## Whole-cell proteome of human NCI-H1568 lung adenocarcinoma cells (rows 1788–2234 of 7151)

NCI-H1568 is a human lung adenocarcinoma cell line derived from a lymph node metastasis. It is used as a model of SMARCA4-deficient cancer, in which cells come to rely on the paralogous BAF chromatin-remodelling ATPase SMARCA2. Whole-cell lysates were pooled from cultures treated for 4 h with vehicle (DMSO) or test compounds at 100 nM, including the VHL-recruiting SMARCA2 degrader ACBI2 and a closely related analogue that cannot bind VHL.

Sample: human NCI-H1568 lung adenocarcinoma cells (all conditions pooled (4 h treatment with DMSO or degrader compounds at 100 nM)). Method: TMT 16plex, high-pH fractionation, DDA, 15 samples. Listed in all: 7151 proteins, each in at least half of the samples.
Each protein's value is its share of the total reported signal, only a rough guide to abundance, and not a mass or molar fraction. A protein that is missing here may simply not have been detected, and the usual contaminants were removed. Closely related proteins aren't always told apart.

  AATF [Q9NY61]: 0.016%
  ARFGAP1 [Q8N6T3]: 0.016%
  CPNE1 [Q99829]: 0.016%
  MECP2 [P51608]: 0.016%
  MAP7 [Q14244]: 0.016%
  ZWILCH [Q9H900]: 0.016%
  PFDN5 [Q99471]: 0.016%
  AAAS [Q9NRG9]: 0.015%
  SETD2 [Q9BYW2]: 0.015%
  RNMT [O43148]: 0.015%
  FAF2 [Q96CS3]: 0.015%
  ACSL4 [O60488]: 0.015%
  MMS19 [Q96T76]: 0.015%
  TOE1 [Q96GM8]: 0.015%
  HMGN1 [P05114]: 0.015%
  ARHGAP12 [Q8IWW6]: 0.015%
  CDC42 [P60953]: 0.015%
  RHPN2 [Q8IUC4]: 0.015%
  SKIC8 [Q9GZS3]: 0.015%
  CTBP1 [Q13363]: 0.015%
  ASAH1 [Q13510]: 0.015%
  KIF21A [Q7Z4S6]: 0.015%
  SACM1L [Q9NTJ5]: 0.015%
  CBS [P35520]: 0.015%
  PGAM5 [Q96HS1]: 0.015%
  KIFBP [Q96EK5]: 0.015%
  CD2BP2 [O95400]: 0.015%
  PTER [Q96BW5]: 0.015%
  GSTP1 [P09211]: 0.015%
  ASAP2 [O43150]: 0.015%
  TBC1D13 [Q9NVG8]: 0.015%
  ACOX1 [Q15067]: 0.015%
  ATP6V1B2 [P21281]: 0.015%
  TNS3 [Q68CZ2]: 0.015%
  ATP5PO [P48047]: 0.015%
  DDX50 [Q9BQ39]: 0.015%
  ERLIN1 [O75477]: 0.015%
  IDH3B [O43837]: 0.015%
  TUT7 [Q5VYS8]: 0.015%
  TCEAL4 [Q96EI5]: 0.015%
  MAGED2 [Q9UNF1]: 0.015%
  H1-0 [P07305]: 0.015%
  ZNF598 [Q86UK7]: 0.015%
  TASOR [Q9UK61]: 0.015%
  DHRS7 [Q9Y394]: 0.015%
  ANKZF1 [Q9H8Y5]: 0.015%
  NAE1 [Q13564]: 0.015%
  FMR1 [Q06787]: 0.015%
  OSBPL3 [Q9H4L5]: 0.015%
  PHKA1 [P46020]: 0.015%
  APLP2 [Q06481]: 0.015%
  NFKB2 [Q00653]: 0.015%
  RPL32 [P62910]: 0.015%
  RBM15 [Q96T37]: 0.015%
  ARHGAP17 [Q68EM7]: 0.015%
  PAF1 [Q8N7H5]: 0.015%
  PWP1 [Q13610]: 0.015%
  EMD [P50402]: 0.015%
  RAP1GDS1 [P52306]: 0.015%
  PALM2AKAP2 [Q9Y2D5]: 0.015%
  GEMIN4 [P57678]: 0.015%
  ZC3H14 [Q6PJT7]: 0.015%
  FANCD2 [Q9BXW9]: 0.015%
  IST1 [P53990]: 0.015%
  TOR1AIP1 [Q5JTV8]: 0.015%
  OPLAH [O14841]: 0.015%
  ATP6V1H [Q9UI12]: 0.015%
  FCHO2 [Q0JRZ9]: 0.015%
  ZMYM4 [Q5VZL5]: 0.015%
  FTH1 [P02794]: 0.015%
  SEPHS1 [P49903]: 0.015%
  ANKMY2 [Q8IV38]: 0.015%
  SGTA [O43765]: 0.015%
  OCRL [Q01968]: 0.015%
  NAV1 [Q8NEY1]: 0.015%
  CC2D1B [Q5T0F9]: 0.015%
  NOSIP [Q9Y314]: 0.015%
  CLIP2 [Q9UDT6]: 0.015%
  SCYL2 [Q6P3W7]: 0.015%
  TMA7 [Q9Y2S6]: 0.015%
  GPHN [Q9NQX3]: 0.015%
  SAR1A [Q9NR31]: 0.015%
  HSD17B11 [Q8NBQ5]: 0.015%
  RMDN1 [Q96DB5]: 0.015%
  SAMM50 [Q9Y512]: 0.015%
  CNOT10 [Q9H9A5]: 0.015%
  EXOSC7 [Q15024]: 0.015%
  EXOC3 [O60645]: 0.015%
  NACA [Q13765]: 0.015%
  UBA5 [Q9GZZ9]: 0.015%
  MINK1 [Q8N4C8]: 0.015%
  MAP2K3 [P46734]: 0.015%
  ZC3H13 [Q5T200]: 0.015%
  ME1 [P48163]: 0.015%
  ITPA [Q9BY32]: 0.015%
  PPM1B [O75688]: 0.015%
  NCOA5 [Q9HCD5]: 0.015%
  TBL1XR1 [Q9BZK7]: 0.015%
  EHBP1L1 [Q8N3D4]: 0.015%
  GNAI2 [P04899]: 0.015%
  ELAVL1 [Q15717]: 0.015%
  RIPK2 [O43353]: 0.015%
  CYP51A1 [Q16850]: 0.015%
  HMGB3 [O15347]: 0.015%
  CAVIN1 [Q6NZI2]: 0.015%
  AGFG1 [P52594]: 0.015%
  ETHE1 [O95571]: 0.015%
  ME2 [P23368]: 0.015%
  SURF6 [O75683]: 0.015%
  BCAM [P50895]: 0.015%
  MAP1B [P46821]: 0.015%
  NCK1 [P16333]: 0.015%
  FKBP8 [Q14318]: 0.015%
  TRMT5 [Q32P41]: 0.015%
  NECTIN2 [Q92692]: 0.015%
  SLFN11 [Q7Z7L1]: 0.015%
  UNC13D [Q70J99]: 0.015%
  EIF2AK4 [Q9P2K8]: 0.015%
  DTYMK [P23919]: 0.015%
  CTPS2 [Q9NRF8]: 0.015%
  L2HGDH [Q9H9P8]: 0.015%
  GPS1 [Q13098]: 0.015%
  RPL7L1 [Q6DKI1]: 0.015%
  CCDC9 [A0A2R8Y4Z8]: 0.015%
  PPP1R10 [Q96QC0]: 0.015%
  NUP85 [Q9BW27]: 0.015%
  VPS36 [Q86VN1]: 0.015%
  RMDN3 [Q96TC7]: 0.015%
  PHKB [Q93100]: 0.015%
  NIP7 [Q9Y221]: 0.015%
  BTF3L4 [Q96K17]: 0.015%
  MYDGF [Q969H8]: 0.015%
  TRNT1 [Q96Q11]: 0.014%
  INTS7 [Q9NVH2]: 0.014%
  CD46 [P15529]: 0.014%
  COG1 [Q8WTW3]: 0.014%
  GGH [Q92820]: 0.014%
  DHX8 [Q14562]: 0.014%
  WDR5 [P61964]: 0.014%
  FOXK1 [P85037]: 0.014%
  SMG8 [Q8ND04]: 0.014%
  PSMD9 [O00233]: 0.014%
  SLIRP [Q9GZT3]: 0.014%
  KIF2A [O00139]: 0.014%
  GET3 [O43681]: 0.014%
  SLC4A7 [Q9Y6M7]: 0.014%
  DAG1 [Q14118]: 0.014%
  THOC3 [Q96J01]: 0.014%
  VPS11 [Q9H270]: 0.014%
  ANAPC1 [Q9H1A4]: 0.014%
  PITRM1 [Q5JRX3]: 0.014%
  SNTB2 [Q13425]: 0.014%
  CDK12 [Q9NYV4]: 0.014%
  CSTF2 [P33240]: 0.014%
  C1QBP [Q07021]: 0.014%
  STOM [P27105]: 0.014%
  PLXNA1 [Q9UIW2]: 0.014%
  BCR [P11274]: 0.014%
  CELF1 [Q92879]: 0.014%
  SCAF8 [Q9UPN6]: 0.014%
  RABGGTA [Q92696]: 0.014%
  ASS1 [P00966]: 0.014%
  ATP2C1 [P98194]: 0.014%
  CHMP5 [Q9NZZ3]: 0.014%
  COPS3 [Q9UNS2]: 0.014%
  ZZEF1 [O43149]: 0.014%
  EXOC6B [Q9Y2D4]: 0.014%
  GLYR1 [Q49A26]: 0.014%
  VPS13A [Q96RL7]: 0.014%
  TRAF2 [Q12933]: 0.014%
  PPP6C [O00743]: 0.014%
  POLD3 [Q15054]: 0.014%
  FTO [Q9C0B1]: 0.014%
  ARFIP1 [P53367]: 0.014%
  NAA50 [Q9GZZ1]: 0.014%
  IL18 [Q14116]: 0.014%
  BUD31 [P41223]: 0.014%
  XRCC1 [P18887]: 0.014%
  KPNA1 [P52294]: 0.014%
  RALB [P11234]: 0.014%
  RAI14 [Q9P0K7]: 0.014%
  PARVA [Q9NVD7]: 0.014%
  HLTF [Q14527]: 0.014%
  MYCBP [Q99417]: 0.014%
  CAPZA2 [P47755]: 0.014%
  KIDINS220 [Q9ULH0]: 0.014%
  SNRPA1 [P09661]: 0.014%
  WDR33 [Q9C0J8]: 0.014%
  TUBGCP3 [Q96CW5]: 0.014%
  UBE2K [P61086]: 0.014%
  TRIM16/TRIM16L [O95361]: 0.014%
  FGD4 [Q96M96]: 0.014%
  GIT2 [Q14161]: 0.014%
  MAD1L1 [Q9Y6D9]: 0.014%
  POLR1G [O15446]: 0.014%
  TBCD [Q9BTW9]: 0.014%
  DLST [P36957]: 0.014%
  HEBP2 [Q9Y5Z4]: 0.014%
  APP [P05067]: 0.014%
  TMED7 [Q9Y3B3]: 0.014%
  PMM2 [O15305]: 0.014%
  ZC3H4 [Q9UPT8]: 0.014%
  ELMO2 [Q96JJ3]: 0.014%
  CPM [P14384]: 0.014%
  PATL1 [Q86TB9]: 0.014%
  APPL1 [Q9UKG1]: 0.014%
  SNCG [O76070]: 0.014%
  RPS14 [P62263]: 0.014%
  ADI1 [Q9BV57]: 0.014%
  CSTB [P04080]: 0.014%
  VRK1 [Q99986]: 0.014%
  BTAF1 [O14981]: 0.014%
  FKBP5 [Q13451]: 0.014%
  COA7 [Q96BR5]: 0.014%
  RRP9 [O43818]: 0.014%
  DENND4C [Q5VZ89]: 0.014%
  NELFA [Q9H3P2]: 0.014%
  PPP1R7 [Q15435]: 0.014%
  PSME3IP1 [Q9GZU8]: 0.014%
  HERC2 [O95714]: 0.014%
  ADPGK [Q9BRR6]: 0.014%
  RRAS2 [P62070]: 0.014%
  MRPS27 [Q92552]: 0.014%
  PRRC1 [Q96M27]: 0.014%
  RPS6KA1 [Q15418]: 0.014%
  PSMB4 [P28070]: 0.014%
  FAM91A1 [Q658Y4]: 0.014%
  NFXL1 [Q6ZNB6]: 0.014%
  SUCLG1 [P53597]: 0.014%
  SRSF5 [Q13243]: 0.014%
  NAXE [Q8NCW5]: 0.014%
  UQCRB [P14927]: 0.014%
  USP19 [O94966]: 0.014%
  CPSF7 [Q8N684]: 0.014%
  TUFT1 [Q9NNX1]: 0.014%
  TBCE [Q15813]: 0.014%
  TTC27 [Q6P3X3]: 0.014%
  ACOT1/ACOT2 [Q86TX2]: 0.014%
  OCLN [Q16625]: 0.014%
  GALNT3 [Q14435]: 0.014%
  ANAPC7 [Q9UJX3]: 0.014%
  NCLN [Q969V3]: 0.014%
  WTAP [Q15007]: 0.014%
  TAF6 [P49848]: 0.014%
  NRBP1 [Q9UHY1]: 0.014%
  ATM [Q13315]: 0.014%
  CHCHD3 [Q9NX63]: 0.014%
  DYNLL1 [P63167]: 0.014%
  POLR3A [O14802]: 0.014%
  DUS2 [Q9NX74]: 0.014%
  ERMP1 [Q7Z2K6]: 0.014%
  ACSF2 [Q96CM8]: 0.014%
  TBC1D2 [Q9BYX2]: 0.014%
  LYPLA2 [O95372]: 0.014%
  DNMBP [Q6XZF7]: 0.014%
  F11R [Q9Y624]: 0.014%
  DSC2 [Q02487]: 0.014%
  GNL1 [P36915]: 0.014%
  SDF2L1 [Q9HCN8]: 0.014%
  AMPD2 [Q01433]: 0.014%
  RUFY1 [Q96T51]: 0.014%
  AIP [O00170]: 0.014%
  SRRM1 [Q8IYB3]: 0.014%
  KANK2 [Q63ZY3]: 0.014%
  NELFB [Q8WX92]: 0.014%
  CRK [P46108]: 0.014%
  CDK7 [P50613]: 0.014%
  MRPS23 [Q9Y3D9]: 0.014%
  ATP5F1C [P36542]: 0.014%
  EIF4E [P06730]: 0.014%
  ARFGEF2 [Q9Y6D5]: 0.014%
  NHSL3 [Q9P206]: 0.014%
  SRSF6 [Q13247]: 0.014%
  IKBKG [Q9Y6K9]: 0.014%
  RAB35 [Q15286]: 0.014%
  EIF3K [Q9UBQ5]: 0.014%
  PTMA [P06454]: 0.014%
  TXLNG [Q9NUQ3]: 0.014%
  IL1RAP [Q9NPH3]: 0.014%
  EXOSC2 [Q13868]: 0.014%
  SLC16A1 [P53985]: 0.014%
  VPS39 [Q96JC1]: 0.014%
  ELOC [Q15369]: 0.014%
  PRKAR1A [P10644]: 0.014%
  ERLEC1 [Q96DZ1]: 0.014%
  PAK4 [O96013]: 0.013%
  SNAP23 [O00161]: 0.013%
  ZFYVE16 [Q7Z3T8]: 0.013%
  MRPL15 [Q9P015]: 0.013%
  ARHGAP32 [A7KAX9]: 0.013%
  WNK1 [Q9H4A3]: 0.013%
  GNAI3 [P08754]: 0.013%
  SHC1 [P29353]: 0.013%
  RPS28 [P62857]: 0.013%
  CDC23 [Q9UJX2]: 0.013%
  TDRKH [Q9Y2W6]: 0.013%
  COG4 [Q9H9E3]: 0.013%
  NOL8 [Q76FK4]: 0.013%
  ACTR1B [P42025]: 0.013%
  MYO10 [Q9HD67]: 0.013%
  PITHD1 [Q9GZP4]: 0.013%
  CTSB [P07858]: 0.013%
  XAGE2 [Q96GT9]: 0.013%
  S100A6 [P06703]: 0.013%
  ROCK1 [Q13464]: 0.013%
  CAV1 [Q03135]: 0.013%
  LUC7L3 [O95232]: 0.013%
  CZIB [Q9NWV4]: 0.013%
  NSA2 [O95478]: 0.013%
  POLR1E [Q9GZS1]: 0.013%
  RPL37A [P61513]: 0.013%
  UCHL5 [Q9Y5K5]: 0.013%
  SDHB [P21912]: 0.013%
  HMBS [P08397]: 0.013%
  TRIP10 [Q15642]: 0.013%
  RAVER1 [Q8IY67]: 0.013%
  PACSIN3 [Q9UKS6]: 0.013%
  HDGFL2 [Q7Z4V5]: 0.013%
  ELMO3 [Q96BJ8]: 0.013%
  PIGT [Q969N2]: 0.013%
  UBE2Q1 [Q7Z7E8]: 0.013%
  EWSR1 [Q01844]: 0.013%
  SLC2A1 [P11166]: 0.013%
  FKBP2 [P26885]: 0.013%
  BICD2 [Q8TD16]: 0.013%
  TBK1 [Q9UHD2]: 0.013%
  CDKN2AIP [Q9NXV6]: 0.013%
  ARMC8 [Q8IUR7]: 0.013%
  PPP6R1 [Q9UPN7]: 0.013%
  EEF2K [O00418]: 0.013%
  HEATR5A [Q86XA9]: 0.013%
  YARS2 [Q9Y2Z4]: 0.013%
  PSMD7 [P51665]: 0.013%
  DNAJC10 [Q8IXB1]: 0.013%
  KIF2C [Q99661]: 0.013%
  PDE12 [Q6L8Q7]: 0.013%
  UTP18 [Q9Y5J1]: 0.013%
  AKR1B1 [P15121]: 0.013%
  NOC4L [Q9BVI4]: 0.013%
  HCCS [P53701]: 0.013%
  GRIPAP1 [Q4V328]: 0.013%
  KIFC3 [Q9BVG8]: 0.013%
  CAMSAP3 [Q9P1Y5]: 0.013%
  MSH3 [P20585]: 0.013%
  PTK7 [Q13308]: 0.013%
  TBC1D9B [Q66K14]: 0.013%
  FAM114A2 [Q9NRY5]: 0.013%
  GATD3 [P0DPI2]: 0.013%
  SRSF7 [Q16629]: 0.013%
  HMGA1 [P17096]: 0.013%
  SPAG1 [Q07617]: 0.013%
  GRB2 [P62993]: 0.013%
  INTS13 [Q9NVM9]: 0.013%
  SLC12A4 [Q9UP95]: 0.013%
  PAIP1 [Q9H074]: 0.013%
  SUGP1 [Q8IWZ8]: 0.013%
  FDPS [P14324]: 0.013%
  MORF4L2 [Q15014]: 0.013%
  BCAT2 [O15382]: 0.013%
  TARS2 [Q9BW92]: 0.013%
  KIAA1217 [Q5T5P2]: 0.013%
  SRSF11 [Q05519]: 0.013%
  BPTF [Q12830]: 0.013%
  GAN [Q9H2C0]: 0.013%
  PPP2R4 [A6PVN5]: 0.013%
  TBC1D5 [Q92609]: 0.013%
  MID1 [O15344]: 0.013%
  RBM27 [Q9P2N5]: 0.013%
  RFC3 [P40938]: 0.013%
  USP39 [Q53GS9]: 0.013%
  COBLL1 [Q53SF7]: 0.013%
  BYSL [Q13895]: 0.013%
  OS9 [Q13438]: 0.013%
  TRMT1 [Q9NXH9]: 0.013%
  PTGES2 [Q9H7Z7]: 0.013%
  CNOT9 [Q92600]: 0.013%
  TMEM87A [Q8NBN3]: 0.013%
  RCOR1 [Q9UKL0]: 0.013%
  USP8 [P40818]: 0.013%
  SEH1L [Q96EE3]: 0.013%
  NDUFS2 [O75306]: 0.013%
  KIF3B [O15066]: 0.013%
  SNX27 [Q96L92]: 0.013%
  NBEAL2 [Q6ZNJ1]: 0.013%
  IPO8 [O15397]: 0.013%
  REXO2 [Q9Y3B8]: 0.013%
  H0YHG0, DnaJ homolog subfamily C member 14: 0.013%
  TRA2B [P62995]: 0.013%
  MRPS9 [P82933]: 0.013%
  RBBP5 [Q15291]: 0.013%
  ACBD3 [Q9H3P7]: 0.013%
  CNNM4 [Q6P4Q7]: 0.013%
  GOLPH3 [Q9H4A6]: 0.013%
  DYSF [O75923]: 0.013%
  ARID3A [Q99856]: 0.013%
  MED17 [Q9NVC6]: 0.013%
  RDH11 [Q8TC12]: 0.013%
  HEXA [P06865]: 0.013%
  OTUD7B [Q6GQQ9]: 0.013%
  NSUN5 [Q96P11]: 0.013%
  ACAP2 [Q15057]: 0.013%
  ZNHIT6 [Q9NWK9]: 0.013%
  IRGQ [Q8WZA9]: 0.013%
  RASA1 [P20936]: 0.013%
  LBR [Q14739]: 0.013%
  GBA1 [P04062]: 0.013%
  RABEP1 [Q15276]: 0.013%
  GTF3C3 [Q9Y5Q9]: 0.013%
  ACAA2 [P42765]: 0.013%
  ATP6V0A1 [Q93050]: 0.013%
  MVD [P53602]: 0.013%
  UBXN7 [O94888]: 0.013%
  DDX31 [Q9H8H2]: 0.013%
  QRICH1 [Q2TAL8]: 0.013%
  BLMH [Q13867]: 0.013%
  PDCL3 [Q9H2J4]: 0.013%
  MTMR1 [Q13613]: 0.013%
  TSNAX [Q99598]: 0.013%
  GNAO1 [P09471]: 0.013%
  KNOP1 [Q1ED39]: 0.013%
  DAZAP1 [Q96EP5]: 0.013%
  ANK3 [Q12955]: 0.013%
  NIF3L1 [Q9GZT8]: 0.013%
  ZYX [Q15942]: 0.013%
  ERCC2 [P18074]: 0.013%
  STT3B [Q8TCJ2]: 0.013%
  CERT1 [Q9Y5P4]: 0.013%
  PAXBP1 [Q9Y5B6]: 0.013%
  ZMYND8 [A0A087WYS3]: 0.013%
  TECR [Q9NZ01]: 0.013%
  CDC16 [Q13042]: 0.013%
  P3H2 [Q8IVL5]: 0.013%
  GCLM [P48507]: 0.013%
  NOP16 [Q9Y3C1]: 0.013%
  MTCH2 [Q9Y6C9]: 0.013%
  LIMK2 [P53671]: 0.013%
  TUBB6 [Q9BUF5]: 0.013%
  PMVK [Q15126]: 0.013%
  PPIF [P30405]: 0.013%
  NUDCD3 [Q8IVD9]: 0.013%
  SEL1L [Q9UBV2]: 0.013%
  PDCD10 [Q9BUL8]: 0.013%
  MAN1B1 [Q9UKM7]: 0.013%
  TGOLN2 [O43493]: 0.013%
  CUL7 [Q14999]: 0.012%
  SRI [P30626]: 0.012%
  CKB [P12277]: 0.012%